LOC100300716, Ig-like domain-containing protein in Bos taurus [G3N1H5]

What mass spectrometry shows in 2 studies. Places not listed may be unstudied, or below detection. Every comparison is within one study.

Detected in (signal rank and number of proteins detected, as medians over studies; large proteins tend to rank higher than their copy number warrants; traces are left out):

• blood plasma	#100 of 260 (1 study)
• milk	#170 of 400 (1 study)
• cottage cheese (microbial community with Bos taurus)	#460 of 700 (1 study)